PE 18:1_24:0

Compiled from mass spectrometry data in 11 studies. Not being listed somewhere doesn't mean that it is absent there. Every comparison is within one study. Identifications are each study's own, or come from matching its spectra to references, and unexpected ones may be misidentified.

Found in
* liver (Mus musculus)	2 studies
* bulb (Allium sativum)	1 study
* Abram cells (Canis lupus familiaris)	1 study
* Angus cells (Canis lupus familiaris)	1 study
* Bliley cells (Canis lupus familiaris)	1 study
* C2 cells (Canis lupus familiaris)	1 study
* CML10C2 cells (Canis lupus familiaris)	1 study
* CML6M cells (Canis lupus familiaris)	1 study
* CMT12 cells (Canis lupus familiaris)	1 study
* CMT27 cells (Canis lupus familiaris)	1 study
* CTAC cells (Canis lupus familiaris)	1 study
* D17 cells (Canis lupus familiaris)	1 study
* DH82 cells (Canis lupus familiaris)	1 study
* Den-HSA cells (Canis lupus familiaris)	1 study
* Gracie cells (Canis lupus familiaris)	1 study
* HMPOS cells (Canis lupus familiaris)	1 study
* Jones cells (Canis lupus familiaris)	1 study
* McKinley cells (Canis lupus familiaris)	1 study
* OS24 cells (Canis lupus familiaris)	1 study
* OSA8 cells (Canis lupus familiaris)	1 study
* PARKS cells (Canis lupus familiaris)	1 study
* SB cells (Canis lupus familiaris)	1 study
* STSA-1 cells (Canis lupus familiaris)	1 study
* Tyler1 cells (Canis lupus familiaris)	1 study
* Tyler2 cells (Canis lupus familiaris)	1 study
* Yamane cells (Canis lupus familiaris)	1 study
* skeletal muscle (Danio rerio)	1 study
* fruit (Fragaria x ananassa)	1 study
* A375 cells (Homo sapiens)	1 study
* aortic valve (Homo sapiens)	1 study
* MIA PaCa-2 cells (Homo sapiens)	1 study
* RCC4 cells (Homo sapiens)	1 study
* leaf (Lactuca sativa)	1 study
* liver tumor (Mus musculus)	1 study
* bone marrow-derived macrophages (Mus musculus)	1 study

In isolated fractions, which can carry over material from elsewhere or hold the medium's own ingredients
* skeletal muscle, mitochondria (Mus musculus)	1 study

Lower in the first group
* human A375 melanoma cells | vemurafenib-resistant vs parental | 2.5× (n=4)